aroE Shikimate dehydrogenase (NADP(+)), Bacillus subtilis

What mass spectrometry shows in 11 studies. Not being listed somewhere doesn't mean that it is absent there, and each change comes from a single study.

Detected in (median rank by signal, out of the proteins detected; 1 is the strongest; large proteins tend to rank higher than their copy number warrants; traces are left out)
* pellicle biofilm; rank 670 of 2500 (1 study)
* cultured cells; rank 820 of 1700 (7 studies, 640 to 990)
* spores and germinating cells; rank 900 of 1500 (1 study)
* spores; rank 1000 of 1500 (2 studies, 900 to 1100)

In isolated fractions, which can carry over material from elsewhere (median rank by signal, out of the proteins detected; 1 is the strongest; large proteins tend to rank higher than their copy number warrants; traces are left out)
* cultured cells, soluble fraction; rank 450 of 1700 (1 study)

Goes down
* 3% ethanol (60 min) vs untreated, in stressosome deletion strain, in Bacillus subtilis PY79 cells with clean deletion of rsbRA-rsbS and all other stressosome components: 1.5x (n=3)